# Eif2s3 Eukaryotic translation initiation factor 2 subunit 3, X-linked in Rattus norvegicus

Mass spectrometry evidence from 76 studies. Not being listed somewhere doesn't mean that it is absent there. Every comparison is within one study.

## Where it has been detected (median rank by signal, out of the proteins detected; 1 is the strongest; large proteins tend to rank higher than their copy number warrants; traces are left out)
  submandibular gland | rank 320 of 4700 (1 study)
  R28 cells | rank 350 of 4200 (1 study)
  NR8383 cells | rank 430 of 6000 (1 study)
  INS-1E cells | rank 450 of 6300 (2 studies, 360 to 540)
  cardiomyocyte-neuron co-culture | rank 350 of 2500 (1 study)
  oligodendrocyte precursor cells | rank 430 of 3400 (1 study)
  cardiomyocytes | rank 490 of 4000 (3 studies, 380 to 950)
  bone marrow mesenchymal stromal cells | rank 670 of 7300 (1 study)
  C6 cells | rank 290 of 1300 (1 study)
  PC12 cells | rank 510 of 3700 (2 studies, 440 to 570)
  cardiac fibroblasts | rank 500 of 2800 (1 study)
  cortical neurons | rank 600 of 3300 (2 studies, 460 to 750)
  heart primordium | rank 900 of 7200 (1 study)
  ovary | rank 550 of 2400 (1 study)
  primitive heart tube | rank 1000 of 7100 (1 study)
  lung | rank 900 of 5100 (3 studies, 860 to 1100)
  spleen | rank 660 of 2600 (1 study)
  primary hepatocytes | rank 670 of 2200 (1 study)
  skeletal muscle | rank 740 of 2600 (2 studies, 720 to 770)
  medial amygdala | rank 1000 of 4500 (1 study)
  colon | rank 670 of 1800 (1 study)
  heart ventricle | rank 740 of 2100 (1 study)
  liver | rank 860 of 2800 (11 studies, middle half 740 to 1200)
  blood | rank 610 of 1400 (1 study)
  hippocampus | rank 1100 of 4800 (7 studies, 830 to 1800)
  atrial cardiomyocytes | rank 1100 of 4400 (1 study)
  cerebrospinal fluid | rank 570 of 990 (1 study)
  biotube graft | rank 730 of 1600 (1 study)
  Sertoli cells | rank 1200 of 4400 (1 study)
  spinal cord | rank 1500 of 6200 (3 studies, 980 to 4700)
  thymus | rank 1200 of 3800 (1 study)
  medial prefrontal cortex | rank 1300 of 4500 (1 study)
  heart | rank 1300 of 4100 (10 studies, middle half 790 to 2200)
  testis | rank 1100 of 3000 (4 studies, 760 to 1600)
  trigeminal ganglion | rank 1400 of 4800 (1 study)
  kidney | rank 1400 of 4000 (6 studies, 930 to 1800)
  frontal cortex | rank 1600 of 4800 (1 study)
  muscle | rank 940 of 1400 (1 study)
  heart left ventricle | rank 1500 of 3300 (2 studies)
  nucleus accumbens | rank 2000 of 5900 (2 studies, 1200 to 2800)
  spermatids | rank 1800 of 4200 (1 study)
  spermatocytes | rank 1900 of 4300 (1 study)
  kidney tubules | rank 2300 of 5900 (1 study)
  glomerulus | rank 2400 of 6200 (1 study)
  brain | rank 1900 of 3300 (7 studies, 740 to 2100)
  neurointermediate lobe of pituitary | rank 3000 of 7400 (2 studies, 2100 to 3800)
  lateral septum | rank 2600 of 3800 (1 study)

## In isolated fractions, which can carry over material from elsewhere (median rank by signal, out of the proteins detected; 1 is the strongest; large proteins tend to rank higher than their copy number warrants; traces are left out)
  INS-1E cells, membranes | rank 400 of 9300 (1 study)
  INS-1E cells, cytoplasm | rank 520 of 6800 (1 study)
  L6 myoblasts, membranes | rank 1100 of 6200 (1 study)
  INS-1E cells, nucleus | rank 1500 of 9300 (1 study)
  hippocampus, synaptoneurosomes | rank 1100 of 3800 (1 study)

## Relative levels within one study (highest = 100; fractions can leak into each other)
  liver 100, spleen 75, skeletal muscle 71, testis 70, down to brain 37
  tumor cell spheroids 100, angiotumoroids 88, microvascular fragment spheroids 49
  fractions of INS-1E cells: cytoplasm 100, membranes 92, whole 63, nucleus 24

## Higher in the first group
  angiotumoroid (tumor cells plus microvascular fragments) vs microvascular fragment spheroid — angiotumoroids of primary rat breast tumor cells co-cultured with adipose-derived microvascular fragments in low-attachment culture vs spheroids of rat adipose-derived microvascular fragments grown in low-attachment culture — 1.7x (n=4)
  cryoapplication spinal cord injury site vs intact (15 h) — spinal cord of adult Sprague-Dawley rats — 1.8x (n=2)

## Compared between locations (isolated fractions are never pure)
  nucleus vs total lysate — Rattus norvegicus INS-1E cells — 2.8x lower (n=3)
  liver vs brain — Rattus norvegicus — 2.6x higher (n=8, technical repeats)
  testis vs liver, both fresh frozen — Rattus norvegicus — 2x lower (n=4)